Luc7l2 – Putative RNA-binding protein Luc7-like 2, Mus musculus [Q7TNC4] (entries 1 to 207 of 415)

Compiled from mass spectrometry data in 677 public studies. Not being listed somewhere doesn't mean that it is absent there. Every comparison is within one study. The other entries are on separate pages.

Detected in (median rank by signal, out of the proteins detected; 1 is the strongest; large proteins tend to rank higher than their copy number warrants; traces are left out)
- bone marrow inflammatory monocytes; #240 of 6700 (1 study)
- cortical GFP-negative cells; #280 of 3900 (2 studies, 280 to 290)
- posterior presomitic mesoderm; #460 of 7400 (1 study)
- thymus; #480 of 7800 (3 studies, 340 to 490)
- naive CD8+ T cells; #380 of 4700 (2 studies, 330 to 440)
- blood progenitor cells; #510 of 8300 (1 study)
- CD4+ T cells; #440 of 6100 (9 studies, middle half 360 to 680)
- activated splenocytes; #400 of 5000 (1 study)
- somites; #520 of 7500 (1 study)
- anterior presomitic mesoderm; #520 of 7500 (1 study)
- glomerular endothelial cells; #390 of 4000 (1 study)
- bone marrow pro/pre-B cells; #420 of 4200 (1 study)
- hematopoietic progenitor cells; #550 of 6600 (1 study)
- pre-B cells; #380 of 3000 (2 studies, 210 to 540)
- AML cells; #510 of 5600 (1 study)
- neocortex; #500 of 5100 (1 study)
- pancreatic cancer organoids; #500 of 5100 (1 study)
- small cell lung cancer cells; #540 of 5700 (1 study)
- marginal zone B cells; #510 of 4900 (1 study)
- splenic marginal zone B cells; #510 of 4900 (1 study)
- CD8+ T cells; #600 of 6500 (15 studies, middle half 530 to 900)
- induced regulatory T cells; #480 of 3800 (1 study)
- leukemia stem cells; #620 of 6100 (2 studies, 600 to 630)
- lymph node T cells; #690 of 7000 (1 study)
- activated CD4+ T cells; #560 of 4600 (2 studies)
- spleen B cells; #640 of 5900 (2 studies, 510 to 760)
- mast cells; #680 of 6600 (1 study)
- microglia; #660 of 6000 (9 studies, middle half 520 to 980)
- mIMCD-3 cells; #620 of 5100 (2 studies, 570 to 660)
- kidney abscess (Mus musculus with Staphylococcus aureus); #400 of 2100 (1 study)
- T cells; #630 of 5100 (4 studies, 420 to 960)
- IMG microglial cells; #780 of 7700 (2 studies, 670 to 900)
- neural stem cells; #540 of 3600 (4 studies, 390 to 1500)
- pancreatic cancer cells; #760 of 7100 (1 study)
- spinal cord stem cell cultures; #640 of 4900 (1 study)
- head; #690 of 5800 (1 study)
- skin fibroblasts; #670 of 5400 (1 study)
- preMegE bone marrow progenitors; #600 of 4200 (1 study)
- mesangial cells; #550 of 3500 (1 study)
- abscess interface (Mus musculus with Staphylococcus aureus); #440 of 2200 (1 study)
- MutuDC cells; #750 of 6400 (1 study)
- lung tumor-derived cells; #400 of 1800 (1 study)
- natural killer cells; #640 of 4600 (2 studies, 440 to 840)
- neural progenitor cells; #460 of 2400 (3 studies, 240 to 1300)
- splenic red pulp macrophages; #770 of 6400 (1 study)
- intestine; #850 of 7600 (3 studies, 640 to 1000)
- spleen T cells; #580 of 3300 (1 study)
- KPK cells; #610 of 3700 (1 study)
- KP-1 cells; #610 of 3600 (1 study)
- blood basophils; #620 of 3700 (1 study)
- muscle stem cells; #790 of 5900 (2 studies, 750 to 830)
- rod photoreceptors; #340 of 1100 (1 study)
- embryonic cerebral cortex; #810 of 6200 (2 studies, 650 to 980)
- ovary; #860 of 6900 (2 studies, 850 to 880)
- spinal cord macrophages; #950 of 8400 (1 study)
- Y1 cells; #610 of 3400 (1 study)
- fibroblasts; #840 of 6400 (2 studies, 780 to 900)
- cone photoreceptors; #360 of 1100 (1 study)
- preCFU-E bone marrow progenitors; #710 of 4400 (1 study)
- bone marrow neutrophils; #680 of 4000 (3 studies, 640 to 1100)
- spermatocytes; #910 of 7000 (1 study)
- retina; #610 of 3100 (15 studies, middle half 500 to 730)
- peritoneal macrophages; #900 of 6800 (1 study)
- intestinal epithelial cells; #940 of 7300 (1 study)
- lineage-negative bone marrow cells; #700 of 4000 (1 study)
- Ba/F3 cells; #790 of 4900 (3 studies, 400 to 1000)
- bone marrow monocytes; #720 of 4100 (1 study)
- naive CD4+ T cells; #660 of 3500 (4 studies, 470 to 880)
- lung tumor; #800 of 5000 (2 studies, 480 to 1100)
- MPC3 cells; #570 of 2500 (1 study)
- NIH-3T3 cells; #740 of 4300 (9 studies, middle half 660 to 920)
- Hoxb8 progenitor cells; #790 of 4800 (1 study)
- Th2 cells; #980 of 7200 (2 studies, 350 to 1600)
- cytotoxic T cells; #940 of 6600 (5 studies, 730 to 1300)
- AML12 cells; #750 of 4100 (3 studies, 660 to 850)
- LLC cells; #870 of 5500 (1 study)
- cardiac outflow tract; #940 of 6200 (1 study)
- fetal liver HSPCs; #730 of 3800 (1 study)
- iKras PDAC cells; #860 of 5100 (1 study)
- spleen; #930 of 6100 (13 studies, middle half 710 to 1000)
- ML-1 cells; #1000 of 7000 (1 study)
- hepatoma cells; #1100 of 8600 (1 study)
- round spermatids; #950 of 6100 (2 studies, 900 to 1000)
- CGR8 cells; #950 of 6000 (1 study)
- splenic CD4+ T cells; #500 of 1700 (1 study)
- cortical neurons (Mus musculus with West Nile virus); #860 of 4800 (1 study)
- peritoneal exudate cells; #860 of 4700 (1 study)
- hematopoietic stem cells; #490 of 1500 (3 studies, 450 to 530)
- gonadal white adipocytes; #1100 of 7600 (1 study)
- Paneth cells (Mus musculus with Salmonella enterica); #850 of 4600 (1 study)
- activated B cells; #1100 of 7800 (2 studies)
- Paneth cells; #850 of 4600 (1 study)
- neural retina; #1000 of 6200 (2 studies, 400 to 1600)
- RAW264.7 cells (Mus musculus with Streptococcus suis); #680 of 2800 (1 study)
- intestinal organoids; #870 of 4600 (3 studies, 730 to 1000)
- femur; #1000 of 6200 (1 study)
- LM3 cells; #990 of 5800 (1 study)
- primary myoblasts; #930 of 5000 (2 studies, 620 to 1200)
- cultured microglia; #1100 of 7000 (1 study)
- T-cell blasts; #850 of 4100 (1 study)
- Neuro-2a cells; #960 of 5200 (4 studies, 800 to 1200)
- forebrain excitatory neurons; #900 of 4700 (1 study)
- Hoxb8-FL cells; #680 of 2600 (1 study)
- alveolar type 2 cells; #820 of 3700 (1 study)
- Pfa1 cells; #860 of 4100 (1 study)
- blood myeloid cells; #1100 of 6000 (1 study)
- B cells; #1100 of 6000 (3 studies, 490 to 1400)
- Renca cells; #420 of 920 (1 study)
- B16 cells; #1000 of 5600 (1 study)
- C2C12 cells; #1100 of 6100 (2 studies, 800 to 1400)
- bone marrow; #940 of 4400 (4 studies, 880 to 1500)
- macrophages; #1100 of 5500 (2 studies, 930 to 1200)
- cortical thymic epithelial cells; #770 of 2900 (1 study)
- CLU177 cells; #920 of 4100 (1 study)
- liver sinusoidal endothelial cells; #1200 of 6500 (1 study)
- cortical neurons; #1100 of 5500 (7 studies, 740 to 1900)
- NSC-34 cells; #1200 of 6300 (1 study)
- cancer-associated fibroblasts; #1100 of 5500 (1 study)
- pelvis; #1200 of 6100 (1 study)
- embryonic fibroblasts; #1000 of 4700 (25 studies, middle half 810 to 1300)
- testis; #1200 of 5900 (7 studies, 710 to 2100)
- MC3T3 cells; #330 of 480 (1 study)
- diaphragm; #1200 of 6100 (1 study)
- sublingual gland; #950 of 3900 (1 study)
- spermatogonia; #1200 of 5900 (2 studies, 940 to 1400)
- LSK hematopoietic stem and progenitor cells; #600 of 1500 (1 study)
- dentate gyrus granule cell layer; #940 of 3700 (1 study)
- type II pneumocytes; #620 of 1600 (1 study)
- inhibitory forebrain neurons; #940 of 3800 (1 study)
- NCU10K cells; #920 of 3600 (1 study)
- forearm bone; #1200 of 6400 (1 study)
- RAW264.7 cells; #1100 of 4900 (5 studies, 770 to 1600)
- forebrain; #1400 of 7600 (1 study)
- cerebellum; #1200 of 5500 (9 studies, middle half 820 to 1400)
- tail tendon; #770 of 2300 (1 study)
- γδT17 cells; #1200 of 6100 (1 study)
- glomerulus; #1000 of 4200 (3 studies, 520 to 1300)
- Pfa1 embryonic fibroblasts; #710 of 1900 (1 study)
- pancreatic islets; #1300 of 5900 (5 studies, 1000 to 1800)
- MEF cells; #1200 of 5100 (1 study)
- stomach; #1400 of 7700 (3 studies, 1300 to 2100)
- BV-2 cells; #1300 of 6000 (5 studies, 900 to 1900)
- Hepa 1-6 cells; #1300 of 6100 (2 studies, 1200 to 1400)
- astrocytes; #1400 of 6800 (2 studies, 1200 to 1500)
- mammary tumor cells; #880 of 2800 (2 studies, 670 to 1100)
- kidney medullary cells; #1100 of 4200 (1 study)
- kidney cortex; #720 of 1800 (1 study)
- bone marrow-derived macrophages; #1300 of 5600 (10 studies, middle half 1200 to 1500)
- colon (Mus musculus with Citrobacter rodentium); #1200 of 4700 (1 study)
- immortalized bone marrow-derived macrophages; #1200 of 4400 (5 studies, 450 to 1600)
- pluripotent stem cells; #1500 of 7000 (1 study)
- embryonic stem cells; #1300 of 4900 (24 studies, middle half 950 to 1900)
- lung neutrophils; #1100 of 4000 (2 studies, 740 to 1500)
- jejunum; #1500 of 6700 (2 studies, 1000 to 2000)
- olfactory bulb; #1300 of 5200 (2 studies, 670 to 2000)
- reprogrammed hepatocytes; #1100 of 3800 (1 study)
- N9 microglia; #1500 of 6300 (1 study)
- pancreatic epithelial cells; #1300 of 5400 (1 study)
- paw skin; #1500 of 6900 (2 studies, 1400 to 1700)
- J774A.1 cells; #1400 of 5900 (1 study)
- liver-recruited macrophages; #1300 of 4600 (1 study)
- large intestine; #1600 of 7300 (1 study)
- lung; #1400 of 5800 (17 studies, middle half 1200 to 2000)
- trachea; #680 of 1300 (1 study)
- preosteoclasts; #1400 of 5600 (1 study)
- cortical cultures (Mus musculus with Human alphaherpesvirus 1); #1200 of 4100 (1 study)
- peritoneal mast cells; #1300 of 4700 (1 study)
- hepatocytes; #1400 of 5300 (4 studies, 930 to 2400)
- bEnd.3 cells; #1400 of 5300 (2 studies, 1100 to 1700)
- dorsal root ganglion; #1700 of 7900 (3 studies, 1500 to 1800)
- lung adenocarcinoma cells; #1500 of 5500 (1 study)
- primary neurons; #1900 of 9200 (1 study)
- ileum (Mus musculus with Schistosoma mansoni); #650 of 1100 (1 study)
- calvarial osteoblasts; #1400 of 4800 (1 study)
- liver endothelial cells; #1300 of 4100 (1 study)
- submandibular gland; #1200 of 3900 (1 study)
- lung fibroblasts; #1700 of 7100 (1 study)
- synovial fluid cells; #1100 of 3100 (1 study)
- cecum; #1300 of 4200 (1 study)
- osteoclasts; #1200 of 3400 (1 study)
- hepatocellular carcinoma tumor; #680 of 1100 (1 study)
- hippocampal CA pyramidal cell layer; #1300 of 3800 (1 study)
- muscle satellite cells; #1100 of 2700 (1 study)
- ileum; #1300 of 3600 (2 studies, 660 to 1900)
- Hoxb8-derived neutrophils; #1300 of 3900 (1 study)
- MIN6 cells; #1600 of 5600 (2 studies, 510 to 2700)
- CT26 cells; #980 of 2100 (1 study)
- immortalized macrophages; #1500 of 4900 (1 study)
- intestinal crypts; #1400 of 4100 (1 study)
- cardiac endothelial cells; #990 of 2100 (1 study)
- tenocytes; #1700 of 6200 (1 study)
- spinal cord neural stem cells; #1600 of 5400 (1 study)
- bone marrow-derived dendritic cells; #1200 of 2900 (2 studies, 1100 to 1200)
- epididymal white adipose tissue; #1500 of 4800 (3 studies, 1200 to 1800)
- small intestine; #1700 of 6000 (2 studies, 1500 to 1900)
- TtT/GF cells; #960 of 2000 (1 study)
- colon crypt stem cells; #880 of 1600 (1 study)
- kidney glomerulus; #2100 of 8800 (1 study)
- cortical cultures; #1100 of 2700 (2 studies, 620 to 1700)
- Hoxb8-derived macrophages; #1600 of 5100 (2 studies, 1500 to 1600)
- pancreas; #1900 of 7400 (2 studies, 1800 to 2000)
- right atrium; #1700 of 5500 (2 studies, 1100 to 2300)
- thoracic aorta; #2000 of 7900 (1 study)
- left atrium; #1700 of 5300 (2 studies, 1100 to 2200)
- small intestine epithelium; #1500 of 4200 (2 studies, 950 to 2000)
- skin; #1200 of 2600 (3 studies, 1100 to 1300)
- frontal cortex; #1700 of 5400 (2 studies, 840 to 2600)